LOC541986 Glutathione reductase, Zea mays

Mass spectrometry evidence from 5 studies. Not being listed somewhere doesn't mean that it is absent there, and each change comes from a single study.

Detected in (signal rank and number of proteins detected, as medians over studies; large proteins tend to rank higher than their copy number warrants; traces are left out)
leaf: #310 of 1500 (3 studies, 140 to 730)
root: #1300 of 3700 (2 studies, 1200 to 1400)

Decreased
leaves of popcorn maize seedlings of the osmotic-sensitive inbred line 1877-3 | PEG osmotic stress vs control in sensitive line | 2.8× (n=3)